## Chloride intracellular channel protein 1 (CLIC1), Equus caballus [F6ZHQ5]

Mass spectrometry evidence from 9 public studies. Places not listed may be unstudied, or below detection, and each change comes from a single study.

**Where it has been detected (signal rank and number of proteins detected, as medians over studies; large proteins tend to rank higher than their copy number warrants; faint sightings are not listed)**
  superficial digital flexor tendon [no. 240 of 4600 (1 study)]
  common digital extensor tendon [no. 260 of 3800 (1 study)]
  deep digital flexor tendon [no. 290 of 3900 (1 study)]
  myofibroblasts [no. 290 of 3200 (1 study)]
  yolk sac fluid [no. 140 of 660 (1 study)]
  articular cartilage [no. 310 of 3000 (1 study)]
  uterine fluid [no. 110 of 360 (1 study)]
  endometrium [no. 370 of 2000 (1 study)]
  synovial fluid [no. 230 of 670 (1 study)]
  dental pulp [no. 400 of 880 (1 study)]
  right atrium [no. 930 of 3000 (1 study)]
  left atrium [no. 1200 of 2800 (2 studies, 970 to 1300)]
  left ventricle [no. 1400 of 2700 (1 study)]